ahpC – Alkyl hydroperoxide reductase C in Escherichia coli

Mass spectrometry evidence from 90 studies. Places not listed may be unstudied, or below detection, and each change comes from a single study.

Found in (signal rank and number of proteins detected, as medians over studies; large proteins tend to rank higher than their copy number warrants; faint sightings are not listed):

- cultured cells (Escherichia coli with Escherichia phage hildybeyeler) [no. 13 of 2400 (1 study)]
- cultured cells [no. 40 of 1600 (71 studies, middle half 23 to 56)]
- cultured cells (Escherichia coli with Piromyces finnis) [no. 40 of 1600 (1 study)]
- cultured cells (Escherichia coli with Escherichia virus T7) [no. 69 of 2700 (1 study)]
- biofilm [no. 61 of 2100 (2 studies, 31 to 91)]
- cultured cells (Escherichia coli with Eggerthella lenta) [no. 51 of 1300 (1 study)]
- adhered cells [no. 48 of 1000 (1 study)]
- SNU-C5 cells (Homo sapiens with Escherichia coli) [no. 2600 of 9100 (1 study)]

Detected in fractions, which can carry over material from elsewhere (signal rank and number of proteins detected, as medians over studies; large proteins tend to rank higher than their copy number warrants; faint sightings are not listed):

- cultured cells, soluble fraction [no. 24 of 2100 (1 study)]
- cultured cells, soluble high molecular weight fraction [no. 43 of 1800 (1 study)]
- culture medium (Escherichia phage lambda with Escherichia coli) [no. 40 of 1500 (1 study)]
- cultured cells, Tris-soluble fraction [no. 31 of 830 (1 study)]
- cultured cells, 20S particles [no. 40 of 1100 (1 study)]
- cultured cells, insoluble fraction [no. 62 of 1500 (4 studies, 19 to 120)]
- cultured cells, 30S ribosomal particles [no. 71 of 1000 (1 study)]
- cultured cells, inclusion bodies [no. 86 of 1100 (1 study)]
- cultured cells, protein aggregates [no. 160 of 2400 (1 study)]
- cultured cells, 40S particles [no. 120 of 1000 (1 study)]
- cultured cells, OOPS interphase [no. 130 of 1100 (1 study)]
- cultured cells, 50S ribosomal particles [no. 130 of 860 (1 study)]
- colony biofilm, outer membrane and extracellular matrix [no. 180 of 610 (1 study)]
- cultured cells, ribosomes [no. 190 of 660 (1 study)]
- cultured cells, membrane vesicles, gradient fraction 10 [no. 270 of 1100 (1 study)]
- cultured cells, membrane vesicles [no. 320 of 1500 (1 study)]
- cultured cells, membrane vesicles, gradient fraction 11 [no. 380 of 1900 (1 study)]
- cultured cells, membrane vesicles, gradient fraction 8 [no. 400 of 2000 (1 study)]
- cultured cells, membrane vesicles, gradient fraction 7 [no. 420 of 2000 (1 study)]
- cultured cells, membranes [no. 420 of 1600 (2 studies, 370 to 480)]
- cultured cells, membrane vesicles, gradient fraction 6 [no. 500 of 2000 (1 study)]

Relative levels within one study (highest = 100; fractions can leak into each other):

- fractions of cultured cells: membrane vesicles, gradient fraction 8 100, membrane vesicles 90, membrane vesicles, gradient fraction 11 89, membrane vesicles, gradient fraction 7 86, down to membrane vesicles, gradient fraction 3 52
- fractions of cultured cells: Tris-soluble fraction 100, Tris/Triton X-100-soluble fraction 4

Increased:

- Escherichia coli K-12 cells; valine added vs no addition, editing-deficient IleRS with clpB deletion: 1.5x (n=4)
- Escherichia coli K-12 cells; norvaline added vs no addition, editing-deficient IleRS with clpB deletion: 1.9x (n=4)
- Escherichia coli K-12 cells; norvaline added vs no addition, editing-deficient IleRS: 1.8x (n=4)
- uropathogenic Escherichia coli CFT073 cells grown in MOPS glucose minimal medium; aerobic vs anaerobic growth, wild type: 1.7x (n=3)
- engineered formatotrophic Escherichia coli K4 strains carrying the mevalonate pathway plasmid; evolved K4Me2 vs K4e parental strain, during mevalonate production: 1.7x (n=4)
- engineered E. coli strain MX203 cultures; 0.5 mM IPTG vs no IPTG, phaB plasmid: 2x (n=3)
- human SNU-C5 colorectal cancer cells; EPEC-0 infection (2 h) vs uninfected: 14x (n=2)
- human SNU-C5 colorectal cancer cells; EPEC-1 infection (2 h) vs uninfected: 75x (n=2)
- human SNU-C5 colorectal cancer cells; EPEC-2 infection (2 h) vs uninfected: 56x (n=2)
- human SNU-C5 colorectal cancer cells; EPEC-1 TirAA infection (2 h) vs uninfected: 93x (n=2)

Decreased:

- Escherichia coli W3110 Δrha cells carrying a rhamnose-inducible expression vector, grown in LB; periplasmic hGH production (DsbA signal peptide) vs empty vector: 1.9x (n=3)
- Escherichia coli K-12 cells growing in LB; 90 min outgrowth vs stationary phase (0 min): 1.7x (n=2)
- Escherichia coli K-12 MG1655 cells grown in Gutnick minimal medium and nitrogen-starved for 24 h; sdsR deletion vs wild type: 1.5x (n=3)
- Escherichia coli ATCC 25922 grown to early stationary phase in Mueller-Hinton broth; nitroxoline-resistant mutant M10 vs wild type: 1.9x (n=4)

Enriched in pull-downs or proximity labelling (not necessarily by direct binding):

- probe-labelled Escherichia coli K-12 cells, avidin pull-down; probe A-PM-P2 50 µM vs DMSO: 5x (n=4)
- pull-downs from Escherichia coli MG1655 lysate with immobilized DXPS-ABP 1 adducts; DXPS-ABP 1 adduct pull-down vs biotin control: 2.3x (n=3, technical repeats)

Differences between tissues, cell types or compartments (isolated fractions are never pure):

- Escherichia coli K-12 MG1655 cells grown in LB to early stationary phase; Tris/Triton X-100-soluble fraction vs Tris-soluble fraction: 12x lower (n=3)
- Escherichia coli cultured cells; outer membrane vesicles vs parent whole bacteria: 100x lower (n=3)